## Proteins co-purifying with Strep-tagged TDP-43ΔCR from TDP-43 knockout human HEK293 cells

TDP-43, encoded by TARDBP, is a nuclear and cytoplasmic RNA-binding protein that regulates splicing, mRNA stability and translation, and it aggregates in ALS and frontotemporal dementia. Its C-terminal low-complexity domain contains a short conserved region (CR) that helps the protein self-associate. Here a Strep-tagged TDP-43 lacking this region was expressed in HEK293 cells without endogenous TDP-43 and pulled down on Strep-Tactin beads. The comparison is against cells expressing the same mutant without the tag, processed identically, so proteins that stick to the beads cancel out.

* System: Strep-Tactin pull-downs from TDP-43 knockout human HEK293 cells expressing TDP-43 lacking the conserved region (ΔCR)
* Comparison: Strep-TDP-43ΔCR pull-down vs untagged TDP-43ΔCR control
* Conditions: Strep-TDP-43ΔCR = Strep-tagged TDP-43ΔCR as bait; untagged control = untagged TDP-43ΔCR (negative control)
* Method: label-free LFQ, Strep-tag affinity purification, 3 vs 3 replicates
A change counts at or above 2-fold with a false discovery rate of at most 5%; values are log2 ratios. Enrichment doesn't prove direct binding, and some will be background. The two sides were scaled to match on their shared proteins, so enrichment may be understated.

Of 215 proteins compared, 6 were enriched.

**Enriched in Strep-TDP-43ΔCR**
TAR DNA-binding protein 43 (TARDBP): +7.7.

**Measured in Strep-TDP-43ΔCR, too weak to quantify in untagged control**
Insulin-like growth factor 2 mRNA-binding protein 3 (IGF2BP3): 3/3 replicates; RNA-binding protein RO60 (RO60): 3/3 replicates; Helicase MOV-10 (MOV10): 3/3 replicates; Polyadenylate-binding protein 4 (PABPC4): 3/3 replicates; Y-box-binding protein 1 (YBX1/YBX3): 3/3 replicates.

Besides the bait itself, the enriched proteins include cytoplasmic mRNA-binding factors linked to mRNA stability and translation, such as IGF2BP3, the helicase MOV10, poly(A)-binding protein PABPC4 and YBX1, as well as the Y RNA-binding protein RO60. No RNase treatment is described, so some of these may co-purify by sharing bound RNA rather than through direct contact with TDP-43.